# eed – Polycomb protein eed, Danio rerio [Q566T0]

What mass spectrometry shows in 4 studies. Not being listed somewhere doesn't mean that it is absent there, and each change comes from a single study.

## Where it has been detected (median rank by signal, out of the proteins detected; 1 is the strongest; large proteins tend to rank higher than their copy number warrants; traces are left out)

- larval trunk; no. 1200 of 6800 (1 study)
- PAC2 cells; no. 3100 of 6400 (1 study)
- embryo; no. 3900 of 5700 (2 studies, 2700 to 5200)

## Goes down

- day 14 (stationary phase) vs day 8 (exponential phase), in zebrafish PAC2 embryonic cell line cultured cells: 1.6x (n=4)
- day 28 (late stationary phase) vs day 4 (early exponential phase), in zebrafish PAC2 embryonic cell line cultured cells: 2.3x (n=3)
- day 18 (early stationary phase) vs day 7 (mid-exponential phase), in zebrafish PAC2 embryonic cell line cultured cells: 2.5x (n=3)